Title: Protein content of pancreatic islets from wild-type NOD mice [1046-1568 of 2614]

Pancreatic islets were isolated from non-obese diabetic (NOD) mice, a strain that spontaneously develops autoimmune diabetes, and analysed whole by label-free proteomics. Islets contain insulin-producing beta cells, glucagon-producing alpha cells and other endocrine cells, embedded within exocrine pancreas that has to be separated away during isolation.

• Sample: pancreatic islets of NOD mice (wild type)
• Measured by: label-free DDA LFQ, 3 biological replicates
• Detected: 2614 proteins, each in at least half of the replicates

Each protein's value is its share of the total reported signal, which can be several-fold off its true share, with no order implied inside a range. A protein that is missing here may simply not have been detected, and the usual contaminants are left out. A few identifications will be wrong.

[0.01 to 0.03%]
AP2-associated protein kinase 1 (Aak1); Alanine--tRNA ligase, cytoplasmic (Aars1); Isobutyryl-CoA dehydrogenase, mitochondrial (Acad8); Complex I assembly factor ACAD9, mitochondrial (Acad9); Medium-chain specific acyl-CoA dehydrogenase, mitochondrial (Acadm); Short/branched chain specific acyl-CoA dehydrogenase, mitochondrial (Acadsb); Acyl-coenzyme A thioesterase 13 (Acot13); Alpha-centractin (Actr1a); Gamma-adducin (Add3); Adenylosuccinate lyase (Adsl); 1-acyl-sn-glycerol-3-phosphate acyltransferase gamma (Agpat3); Putative adenosylhomocysteinase 3 (Ahcyl2); Apoptosis-inducing factor 1, mitochondrial (Aifm1); Aminoacyl tRNA synthase complex-interacting multifunctional protein 2 (Aimp2); GTP:AMP phosphotransferase AK3, mitochondrial (Ak3).
Aflatoxin B1 aldehyde reductase member 2 (Akr7a2); Aldehyde dehydrogenase 1A1 (Aldh1a1); Aldehyde dehydrogenase family 3 member A2 (Aldh3a2); Delta-1-pyrroline-5-carboxylate dehydrogenase, mitochondrial (Aldh4a1); Succinate-semialdehyde dehydrogenase, mitochondrial (Aldh5a1); Alpha-1,3/1,6-mannosyltransferase ALG2 (Alg2); Aminopeptidase N (Anpep); AP-1 complex subunit gamma-1 (Ap1g1); AP-1 complex subunit mu-1 (Ap1m1); AP-1 complex subunit mu-2 (Ap1m2); AP-2 complex subunit alpha-1 (Ap2a1); AP-2 complex subunit alpha-2 (Ap2a2); AP-3 complex subunit delta-1 (Ap3d1); AP-3 complex subunit mu-1 (Ap3m1); AP-3 complex subunit sigma-1 (Ap3s1).
MICOS complex subunit Mic26 (Apoo); MICOS complex subunit Mic27 (Apool); ADP-ribosylation factor 6 (Arf6); ADP-ribosylation factor GTPase-activating protein 2 (Arfgap2); Brefeldin A-inhibited guanine nucleotide-exchange protein 3 (Arfgef3); ADP-ribosylation factor-like protein 3 (Arl3); Argininosuccinate lyase (Asl); Aspartyl/asparaginyl beta-hydroxylase (Asph); Atlastin-3 (Atl3); Plasma membrane calcium-transporting ATPase 1 (Atp2b1); ATP synthase F(1) complex subunit epsilon, mitochondrial (Atp5f1e); V-type proton ATPase subunit S1 (Atp6ap1); V-type proton ATPase subunit F (Atp6v1f); Phospholipid-transporting ATPase IA (Atp8a1); Methylglutaconyl-CoA hydratase, mitochondrial (Auh).
Brain acid soluble protein 1 (Basp1); 2-oxoisovalerate dehydrogenase subunit beta, mitochondrial (Bckdhb); Bleomycin hydrolase (Blmh); Biliverdin reductase A (Blvra); Transcription factor BTF3 (Btf3); Mitotic checkpoint protein BUB3 (Bub3); Calcyclin-binding protein (Cacybp); Multifunctional protein CAD (Cad); Calbindin (Calb1); Calpain-2 catalytic subunit (Capn2); Caprin-1 (Caprin1); F-actin-capping protein subunit alpha-1 (Capza1); Calcium-regulated heat stable protein 1 (Carhsp1); Cysteine--tRNA ligase, cytoplasmic (Cars1); Caveolin-1 (Cav1).
3-oxoacyl-[acyl-carrier-protein] reductase (Cbr4); Cystathionine beta-synthase (Cbs); Chromobox protein homolog 1 (Cbx1); Vacuolar fusion protein CCZ1 homolog (Ccz1); H-2 class II histocompatibility antigen gamma chain (Cd74); CDK5 regulatory subunit-associated protein 3 (Cdk5rap3); Protein CDV3 (Cdv3); Coiled-coil-helix-coiled-coil-helix domain-containing protein 2 (Chchd2); MICOS complex subunit Mic25 (Chchd6); Chromodomain-helicase-DNA-binding protein 4 (Chd4); Charged multivesicular body protein 4b (Chmp4b); Charged multivesicular body protein 5 (Chmp5); Cysteine and histidine-rich domain-containing protein 1 (Chordc1); Cold-inducible RNA-binding protein (Cirbp); Creatine kinase U-type, mitochondrial (Ckmt1).
Clathrin interactor 1 (Clint1); CAP-Gly domain-containing linker protein 1 (Clip1); Collagen alpha-2(VI) chain (Col6a2); Catechol O-methyltransferase (Comt); Coatomer subunit gamma-2 (Copg2); COP9 signalosome complex subunit 2 (Cops2); COP9 signalosome complex subunit 3 (Cops3); COP9 signalosome complex subunit 4 (Cops4); Coronin-1B (Coro1b); Coronin-1C (Coro1c); Copine-1 (Cpne1); Dihydropyrimidinase-related protein 1 (Crmp1); Casein kinase II subunit alpha (Csnk2a1); C-terminal-binding protein 1 (Ctbp1); Catenin alpha-1 (Ctnna1).
Catenin alpha-2 (Ctnna2); Catenin delta-1 (Ctnnd1); Src substrate cortactin (Cttn); CXXC motif containing zinc binding protein (Czib); DAZ-associated protein 1 (Dazap1); Drebrin-like protein (Dbnl); Lipoamide acyltransferase component of branched-chain alpha-keto acid dehydrogenase complex, mitochondrial (Dbt); Dynactin subunit 1 (Dctn1); Dynactin subunit 2 (Dctn2); Dynactin subunit 3 (Dctn3); ATP-dependent RNA helicase DDX19A (Ddx19a); Trans-1,2-dihydrobenzene-1,2-diol dehydrogenase (Dhdh); DnaJ homolog subfamily A member 2 (Dnaja2); DnaJ homolog subfamily B member 9 (Dnajb9); Dynamin-1-like protein (Dnm1l).
Dipeptidyl peptidase 3 (Dpp3); Developmentally-regulated GTP-binding protein 2 (Drg2); Dual specificity protein phosphatase 3 (Dusp3); Cytoplasmic dynein 1 intermediate chain 2 (Dync1i2); Dynein light chain Tctex-type 1 (Dynlt1); 3-beta-hydroxysteroid-Delta(8),Delta(7)-isomerase (Ebp); Endothelin-converting enzyme 1 (Ece1); Early endosome antigen 1 (Eea1); Elongation factor 1-alpha 2 (Eef1a2); 116 kDa U5 small nuclear ribonucleoprotein component (Eftud2); EH domain-containing protein 1 (Ehd1); Eukaryotic translation initiation factor 1 (Eif1/Eif1b); Eukaryotic translation initiation factor 1A, X-chromosomal (Eif1ax/Eif1a); Eukaryotic initiation factor 4A-III (Eif4a3); Eukaryotic translation initiation factor 5B (Eif5b).
Endoplasmic reticulum aminopeptidase 1 (Erap1); FAS-associated factor 2 (Faf2); Oxaloacetate tautomerase Fahd2a, mitochondrial (Fahd2a); Constitutive coactivator of PPAR-gamma-like protein 1 (FAM120A); Protein FAM151A (Fam151a); Fructose-1,6-bisphosphatase 1 (Fbp1); Farnesyl pyrophosphate synthase (Fdps); Ferrochelatase, mitochondrial (Fech); RNA-binding protein FXR1 (Fxr1); Ras GTPase-activating protein-binding protein 2 (G3bp2); Glucose-6-phosphatase 2 (G6pc2); Glucose-6-phosphate 1-dehydrogenase X (G6pdx); Lysosomal alpha-glucosidase (Gaa); UDP-glucose 4-epimerase (Gale); Neutral alpha-glucosidase C (Ganc).
Trifunctional purine biosynthetic protein adenosine-3 (Gart); Lysosomal acid glucosylceramidase (Gba1); Glutamate--cysteine ligase regulatory subunit (Gclm); GDP-L-fucose synthase (Gfus); GRB10-interacting GYF protein 2 (Gigyf2); GTPase IMAP family member 4 (Gimap4); Glutaredoxin-1 (Glrx); Glutaminase kidney isoform, mitochondrial (Gls); GMP synthase [glutamine-hydrolyzing] (Gmps); Guanine nucleotide-binding protein subunit alpha-11 (Gna11); Golgi integral membrane protein 4 (Golim4); Protein GOLM2 (Golm2); Golgi phosphoprotein 3 (Golph3); Vesicle transport protein GOT1B (Golt1b); Glycerol-3-phosphate dehydrogenase [NAD(+)], cytoplasmic (Gpd1).
Eukaryotic peptide chain release factor GTP-binding subunit ERF3A (Gspt1); Glutathione S-transferase theta-1 (Gstt1); Hematopoietic lineage cell-specific protein (Hcls1); Histone deacetylase 1 (Hdac1); Haloacid dehalogenase-like hydrolase domain-containing protein 2 (Hdhd2); Beta-hexosaminidase subunit alpha (Hexa); Beta-hexosaminidase subunit beta (Hexb); Protein HID1 (Hid1); Adenosine 5'-monophosphoramidase HINT3 (Hint3); High mobility group protein HMG-I/HMG-Y (Hmga1); Heterogeneous nuclear ribonucleoprotein D-like (Hnrnpdl); Hippocalcin-like protein 1 (Hpcal1); 17-beta-hydroxysteroid dehydrogenase 13 (Hsd17b13); (3R)-3-hydroxyacyl-CoA dehydrogenase (Hsd17b8); Heat shock 70 kDa protein 13 (Hspa13).
Heat shock 70 kDa protein 4L (Hspa4l); Isoleucine--tRNA ligase, mitochondrial (Iars2); Insulin-like growth factor-binding protein 7 (Igfbp7); Interleukin enhancer-binding factor 3 (Ilf3); Inosine-5'-monophosphate dehydrogenase 1 (Impdh1); Inosine-5'-monophosphate dehydrogenase 2 (Impdh2); Importin-7 (Ipo7); Integrin beta-1 (Itgb1); BTB/POZ domain-containing protein KCTD12 (Kctd12); Alpha-ketoglutarate dehydrogenase component 4 (Kgd4); Kinesin heavy chain isoform 5C (Kif5c); Kallikrein-1 (Klk1); Importin subunit alpha-4 (Kpna3); Keratin, type II cytoskeletal 7 (Krt7); Kynurenine--oxoglutarate transaminase 3 (Kyat3).
La-related protein 1 (Larp1); Leucine--tRNA ligase, cytoplasmic (Lars1); Delta(14)-sterol reductase LBR (Lbr); Mitochondrial proton/calcium exchanger protein (Letm1); Lamin-B2 (Lmnb2); Lipoma-preferred partner homolog (Lpp); Lipopolysaccharide-responsive and beige-like anchor protein (Lrba); Leucine-rich repeat-containing protein 40 (Lrrc40); Leucine-rich repeat-containing protein 47 (Lrrc47); U6 snRNA-associated Sm-like protein LSm2 (Lsm2); Acyl-protein thioesterase 1 (Lypla1); Acyl-protein thioesterase 2 (Lypla2); Microtubule-associated protein 4 (Map4); Microtubule-associated protein RP/EB family member 2 (Mapre2); Serine/threonine-protein kinase MARK2 (Mark2/Mark3).
Methionine--tRNA ligase, cytoplasmic (Mars1); Methylcrotonoyl-CoA carboxylase beta chain, mitochondrial (Mccc2); NADP-dependent malic enzyme (Me1); Methyltransferase-like 26 (Mettl26); Mitochondrial pyruvate carrier 2 (Mpc2); S-methyl-5'-thioadenosine phosphorylase (Mtap); Protein LYRIC (Mtdh); Metaxin-2 (Mtx2); Myb-binding protein 1A (Mybbp1a); NEDD8-activating enzyme E1 regulatory subunit (Nae1); N-acetyl-D-glucosamine kinase (Nagk); Gamma-soluble NSF attachment protein (Napg); Neutral cholesterol ester hydrolase 1 (Nceh1); BOS complex subunit NCLN (Ncln); Protein NDRG1 (Ndrg1).
Protein NDRG3 (Ndrg3); NADH dehydrogenase [ubiquinone] 1 alpha subcomplex subunit 11 (Ndufa11); Acyl carrier protein, mitochondrial (Ndufab1); NADH dehydrogenase [ubiquinone] 1 beta subcomplex subunit 5, mitochondrial (Ndufb5); NADH dehydrogenase [ubiquinone] iron-sulfur protein 5 (Ndufs5); NADH dehydrogenase [ubiquinone] iron-sulfur protein 8, mitochondrial (Ndufs8); Neudesin (Nenf); Cysteine desulfurase (Nfs1); Na(+)/H(+) exchange regulatory cofactor NHE-RF1 (Nherf1); Protein NipSnap homolog 3B (Nipsnap3b); Glycylpeptide N-tetradecanoyltransferase 1 (Nmt1); Nucleolar and coiled-body phosphoprotein 1 (Nolc1); Non-POU domain-containing octamer-binding protein (Nono); Nucleolar protein 58 (Nop58); Probable aminopeptidase NPEPL1 (Npepl1).
Neuroplastin (Nptn); Cleavage and polyadenylation specificity factor subunit 5 (Nudt21); ADP-sugar pyrophosphatase (Nudt5); Nuclear mitotic apparatus protein 1 (Numa1); Oxysterol-binding protein 1 (Osbp); Platelet-activating factor acetylhydrolase IB subunit alpha1 (Pafah1b3); Serine/threonine-protein kinase PAK 2 (Pak2); Bifunctional 3'-phosphoadenosine 5'-phosphosulfate synthase 1 (Papss1); Poly [ADP-ribose] polymerase 1 (Parp1); Protein-L-isoaspartate(D-aspartate) O-methyltransferase (Pcmt1); PEST proteolytic signal-containing nuclear protein (Pcnp); Programmed cell death protein 4 (Pdcd4); Protein disulfide-isomerase A5 (Pdia5); Sister chromatid cohesion protein PDS5 homolog A (Pds5a); Prefoldin subunit 2 (Pfdn2).
6-phosphofructo-2-kinase/fructose-2,6-bisphosphatase 2 (Pfkfb2); GPI inositol-deacylase (Pgap1); Membrane-associated progesterone receptor component 2 (Pgrmc2); Phosphatidylinositol transfer protein alpha isoform (Pitpna); Presequence protease, mitochondrial (Pitrm1); Purine nucleoside phosphorylase (Pnp); Inorganic pyrophosphatase 2, mitochondrial (Ppa2); Protein phosphatase 1B (Ppm1b); Serine/threonine-protein phosphatase PP1-alpha catalytic subunit (Ppp1ca); Serine/threonine-protein phosphatase PP1-gamma catalytic subunit (Ppp1cc); Serine/threonine-protein phosphatase 6 catalytic subunit (Ppp6c); Serine/threonine-protein phosphatase 6 regulatory subunit 3 (Ppp6r3); Palmitoyl-protein thioesterase 1 (Ppt1); Phosphoserine aminotransferase (Psat1); Proteasome subunit beta type-7 (Psmb7).
26S proteasome regulatory subunit 6A (Psmc3); 26S proteasome non-ATPase regulatory subunit 12 (Psmd12); 26S proteasome non-ATPase regulatory subunit 7 (Psmd7); Prostaglandin reductase 2 (Ptgr2); Tyrosine-protein phosphatase non-receptor type 11 (Ptpn11); Peptidyl-tRNA hydrolase 2, mitochondrial (Ptrh2); Transcriptional regulator protein Pur-beta (Purb); Glycogen phosphorylase, brain form (Pygb); Ester hydrolase C11orf54 homolog (Q91V76); Glutamine--tRNA ligase (Qars1); Ras-related protein Rab-37 (Rab37); Ras-related protein Rab-39B (Rab39b); Rab3 GTPase-activating protein catalytic subunit (Rab3gap1); Ras-related protein Rab-8A (Rab8a); RNA-binding protein Raly (Raly).
Ran-binding protein 3 (Ranbp3); Ran GTPase-activating protein 1 (Rangap1); Rap1 GTPase-activating protein 2 (Rap1gap2); RNA-binding protein 39 (Rbm39); Protein RCC2 (Rcc2); Protein RER1 (Rer1); GTP-binding protein Rheb (Rheb); Rho-related GTP-binding protein RhoG (Rhog); Mitochondrial Rho GTPase 1 (Rhot1); Regulator of microtubule dynamics protein 1 (Rmdn1); E3 ubiquitin-protein ligase RNF213 (Rnf213); Ribose-5-phosphate isomerase (Rpia); Large ribosomal subunit protein eL38 (Rpl38); Regulation of nuclear pre-mRNA domain-containing protein 1B (Rprd1b); Ribosomal protein S6 kinase alpha-3 (Rps6ka3).
RuvB-like 2 (Ruvbl2); SUMO-activating enzyme subunit 1 (Sae1); Scaffold attachment factor B1 (Safb); Lysosome membrane protein 2 (Scarb2); Protein transport protein Sec23A (Sec23a); Translocation protein SEC63 homolog (Sec63); Protein sel-1 homolog 1 (Sel1l); Selenoprotein M (Selenom); Septin-9 (Septin9); Serine protease inhibitor A3G (Serpina3g/Serpina3f); Serpin H1 (Serpinh1); Splicing factor 1 (Sf1); Splicing factor 3A subunit 1 (Sf3a1); Splicing factor 3A subunit 2 (Sf3a2); Splicing factor 3B subunit 1 (Sf3b1).
Splicing factor 3B subunit 3 (Sf3b3); Small glutamine-rich tetratricopeptide repeat-containing protein alpha (Sgta); Serine hydroxymethyltransferase, mitochondrial (Shmt2); Mitochondrial carnitine/acylcarnitine carrier protein (Slc25a20); Zinc transporter 7 (Slc30a7); Solute carrier family 7 member 14 (Slc7a14); Cationic amino acid transporter 2 (Slc7a2); Stromal membrane-associated protein 2 (Smap2); SWI/SNF complex subunit SMARCC2 (Smarcc2); U1 small nuclear ribonucleoprotein 70 kDa (Snrnp70); U2 small nuclear ribonucleoprotein A' (Snrpa1); Small nuclear ribonucleoprotein Sm D2 (Snrpd2); NHP2-like protein 1 (Snu13); Sorting nexin-1 (Snx1); Sorting nexin-12 (Snx12).
Sorting nexin-3 (Snx3); Sortilin (Sort1); A-kinase anchor protein SPHKAP (Sphkap); Testican-1 (Spock1); Spermidine synthase (Srm); Signal recognition particle 14 kDa protein (Srp14); Signal recognition particle receptor subunit alpha (Srpra); Serine/arginine repetitive matrix protein 1 (Srrm1); Serine/arginine repetitive matrix protein 2 (Srrm2); Serrate RNA effector molecule homolog (Srrt); Serine/arginine-rich splicing factor 3 (Srsf3); Serine/arginine-rich splicing factor 4 (Srsf4); START domain-containing protein 10 (Stard10); Signal transducer and activator of transcription 3 (Stat3); Serine/threonine-protein kinase 24 (Stk24/Stk25).
Serine-threonine kinase receptor-associated protein (Strap); Dolichyl-diphosphooligosaccharide--protein glycosyltransferase subunit STT3B (Stt3b); Syntaxin-12 (Stx12); Syntaxin-7 (Stx7); Protein SGT1 homolog (Sugt1); Synapse-associated protein 1 (Syap1); Synaptotagmin-13 (Syt13); Transducin beta-like protein 2 (Tbl2); Transcription elongation factor A protein 1 (Tcea1); Thimet oligopeptidase (Thop1); Thyroid hormone receptor-associated protein 3 (Thrap3); Transmembrane 9 superfamily member 3 (Tm9sf3); Transmembrane emp24 domain-containing protein 6 (Tmed6); Transmembrane protein 163 (Tmem163); Transmembrane protein 214 (Tmem214).
Transmembrane protein 43 (Tmem43); Lamina-associated polypeptide 2, isoforms beta/delta/epsilon/gamma (Tmpo); Thymosin beta-4 (Tmsb4x); Mitochondrial import receptor subunit TOM22 homolog (Tomm22); Mitochondrial import receptor subunit TOM70 (Tomm70); Torsin-1A-interacting protein 1 (Tor1aip1); Tripeptidyl-peptidase 2 (Tpp2); Heat shock protein 75 kDa, mitochondrial (Trap1); Thiosulfate sulfurtransferase (Tst); Tubulin beta-3 chain (Tubb3); Thioredoxin, mitochondrial (Txn2); SUMO-conjugating enzyme UBC9 (Ube2i); NEDD8-conjugating enzyme Ubc12 (Ube2m); Ubiquilin-1 (Ubqln1); Ubiquitin carboxyl-terminal hydrolase isozyme L1 (Uchl1).
Ubiquitin recognition factor in ER-associated degradation protein 1 (Ufd1); E3 UFM1-protein ligase 1 (Ufl1); UTP--glucose-1-phosphate uridylyltransferase (Ugp2); UDP-glucuronosyltransferase 2A3 (Ugt2a3/Ugt2a1/Ugt2a2); Ubiquitin carboxyl-terminal hydrolase 14 (Usp14); Ubiquitin carboxyl-terminal hydrolase 9X (Usp9x); Vacuolar protein sorting-associated protein 26B (Vps26b); Vacuolar protein sorting-associated protein 29 (Vps29); von Willebrand factor A domain-containing protein 5A (Vwa5a); von Willebrand factor A domain-containing protein 5B2 (Vwa5b2); WD repeat-containing protein 26 (Wdr26); CAAX prenyl protease 1 homolog (Zmpste24).

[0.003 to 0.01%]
3-ketoacyl-CoA thiolase A, peroxisomal (Acaa1a/Acaa1b); Golgi resident protein GCP60 (Acbd3); Cytosolic acyl coenzyme A thioester hydrolase (Acot7); Lysophosphatidic acid phosphatase type 6 (Acp6); Proteasomal ubiquitin receptor ADRM1 (Adrm1); Mitochondrial inner membrane m-AAA protease component AFG3L2 (Afg3l2); Arf-GAP domain and FG repeat-containing protein 1 (Agfg1); Albumin (Alb); CD166 antigen (Alcam); Annexin A3 (Anxa3); Outer mitochondrial transmembrane helix translocase (Atad1); ATP synthase F(0) complex subunit g, mitochondrial (Atp5mg).
Ataxin-10 (Atxn10); Apoptosis regulator BAX (Bax); Flavin reductase (NADPH) (Blvrb); Protein BUD31 homolog (Bud31); eIF5-mimic protein 2 (Bzw1); Calumenin (Calu); Calpain-1 catalytic subunit (Capn1); Cell division cycle and apoptosis regulator protein 1 (Ccar1); Cell cycle and apoptosis regulator protein 2 (Ccar2); Cell division cycle 5-like protein (Cdc5l); Cadherin-2 (Cdh2); Phosphatidate cytidylyltransferase 2 (Cds2).
Cap-specific mRNA (nucleoside-2'-O-)-methyltransferase 1 (Cmtr1); CCHC-type zinc finger nucleic acid binding protein (Cnbp); Bifunctional coenzyme A synthase (Coasy); Coronin-7 (Coro7); Carboxypeptidase D (Cpd); Casein kinase II subunit beta (Csnk2b); CTP synthase 2 (Ctps2); Cullin-5 (Cul5); Cytoplasmic FMR1-interacting protein 1 (Cyfip1); Cytochrome P450 20A1 (Cyp20a1); Dehydrogenase/reductase SDR family member 1 (Dhrs1); Scavenger receptor cysteine-rich domain-containing protein DMBT1 (Dmbt1).
DnaJ homolog subfamily C member 8 (Dnajc8); Cytoplasmic dynein 1 light intermediate chain 2 (Dync1li2); Dynein light chain roadblock-type 1 (Dynlrb1); Enhancer of mRNA-decapping protein 4 (Edc4); Eukaryotic translation initiation factor 4H (Eif4h); Eukaryotic translation initiation factor 6 (Eif6); Elongator complex protein 3 (Elp3); Echinoderm microtubule-associated protein-like 2 (Eml2); Epidermal growth factor receptor kinase substrate 8-like protein 2 (Eps8l2); Extended synaptotagmin-2 (Esyt2); Persulfide dioxygenase ETHE1, mitochondrial (Ethe1); Fumarylacetoacetase (Fah).
Protein Noxp20 (Fam114a1); Protein FAM98B (Fam98b); NADPH:adrenodoxin oxidoreductase, mitochondrial (Fdxr); Mitochondrial fission 1 protein (Fis1); N-acetylgalactosamine kinase (Galk2); Guanylate-binding protein 3 (Gbp3); Stalled ribosome sensor GCN1 (Gcn1); Geranylgeranyl pyrophosphate synthase (Ggps1); Glutaredoxin-related protein 5, mitochondrial (Glrx5); Guanine nucleotide-binding protein G(i) subunit alpha-3 (Gnai3); COP9 signalosome complex subunit 1 (Gps1); GrpE protein homolog 1, mitochondrial (Grpel1).
Guanylate kinase (Guk1); Glycogenin-1 (Gyg1); Protein deacetylase HDAC6 (Hdac6); 3-hydroxyisobutyrate dehydrogenase, mitochondrial (Hibadh); Huntingtin-interacting protein 1-related protein (Hip1r); Protein Hook homolog 3 (Hook3); Peroxisomal multifunctional enzyme type 2 (Hsd17b4); Importin-4 (Ipo4); Kinesin-like protein KIF21A (Kif21a); Lysophospholipid acyltransferase 5 (Lpcat3); Leucine-rich PPR motif-containing protein, mitochondrial (Lrpprc); U6 snRNA-associated Sm-like protein LSm8 (Lsm8).
Putative RNA-binding protein Luc7-like 2 (Luc7l2); Latexin (Lxn); Core histone macro-H2A.2 (Macroh2a2); Amine oxidase [flavin-containing] A (Maoa); Dual specificity mitogen-activated protein kinase kinase 2 (Map2k2); S-adenosylmethionine synthase isoform type-2 (Mat2a); Malignant T-cell-amplified sequence 1 (Mcts1/Mcts2); Methionine aminopeptidase 1 (Metap1); Melanoma inhibitory activity protein 2 (Mia2); MICOS complex subunit MIC13 (Micos13); 3-mercaptopyruvate sulfurtransferase (Mpst); Metallothionein-2 (Mt2).
Monofunctional C1-tetrahydrofolate synthase, mitochondrial (Mthfd1l); Exosome RNA helicase MTR4 (Mtrex); Myelin expression factor 2 (Myef2); NADH dehydrogenase [ubiquinone] 1 beta subcomplex subunit 7 (Ndufb7); Nardilysin (Nrdc); Nuclear pore glycoprotein p62 (Nup62); Osteoclast-stimulating factor 1 (Ostf1); Bifunctional phosphoribosylaminoimidazole carboxylase/phosphoribosylaminoimidazole succinocarboxamide synthetase (Paics); Phenazine biosynthesis-like domain-containing protein 2 (Pbld2/Pbld1); Programmed cell death protein 6 (Pdcd6); Pyruvate dehydrogenase protein X component, mitochondrial (Pdhx); PDZ and LIM domain protein 5 (Pdlim5).
Xaa-Pro dipeptidase (Pepd); Phosphoribosylformylglycinamidine synthase (Pfas); Glycerol-3-phosphate phosphatase (Pgp); 5'-3' exonuclease PLD3 (Pld3); Plexin-B2 (Plxnb2); Protein PML (Pml); Pancreatic lipase-related protein 2 (Pnliprp2); Pinin (Pnn); Protein phosphatase 1A (Ppm1a); Serine/threonine-protein phosphatase 2A 55 kDa regulatory subunit B alpha isoform (Ppp2r2a); Protein kinase C beta type (Prkcb); Proteasome subunit beta type-10 (Psmb10).
26S proteasome non-ATPase regulatory subunit 5 (Psmd5); Tyrosine-protein phosphatase non-receptor type 1 (Ptpn1); Receptor-type tyrosine-protein phosphatase C (Ptprc); Apoptosis-associated speck-like protein containing a CARD (Pycard); RNA-binding protein 14 (Rbm14); Reticulocalbin-1 (Rcn1); RNA transcription, translation and transport factor protein (RTRAF); Small COPII coat GTPase SAR1B (Sar1b); Ribosome maturation protein SBDS (Sbds); Secernin-3 (Scrn3); 45 kDa calcium-binding protein (Sdf4); Succinate dehydrogenase cytochrome b560 subunit, mitochondrial (Sdhc).
Protein transport protein Sec16A (Sec16a); Septin-8 (Septin8); Plasma protease C1 inhibitor (Serping1); Splicing factor 3A subunit 3 (Sf3a3); Splicing factor 3B subunit 4 (Sf3b4); Sideroflexin-3 (Sfxn3); Acetyl-coenzyme A transporter 1 (Slc33a1); U5 small nuclear ribonucleoprotein 200 kDa helicase (Snrnp200); Sorting nexin-6 (Snx6); SPRY domain-containing protein 7 (Spryd7); Stathmin (Stmn1); Transcription elongation factor SPT5 (Supt5h).
Antigen peptide transporter 1 (Tap1); Antigen peptide transporter 2 (Tap2); TBC1 domain family member 23 (Tbc1d23); THUMP domain-containing protein 1 (Thumpd1); Thy-1 membrane glycoprotein (Thy1); Protein O-mannosyl-transferase TMTC3 (Tmtc3); Thioredoxin-related transmembrane protein 4 (Tmx4); Thiamine pyrophosphokinase 1 (Tpk1); Nucleoprotein TPR (Tpr); U2 snRNP-associated SURP motif-containing protein (U2surp); UDP-N-acetylhexosamine pyrophosphorylase-like protein 1 (Uap1l1); Ubiquitin-conjugating enzyme E2 K (Ube2k).
Uridine 5'-monophosphate synthase (Umps); Vesicle-associated membrane protein 7 (Vamp7); Vasodilator-stimulated phosphoprotein (Vasp); Prefoldin subunit 3 (Vbp1); Intermembrane lipid transfer protein VPS13C (Vps13c); Vacuolar protein sorting-associated protein 4B (Vps4b); Synaptobrevin homolog YKT6 (Ykt6).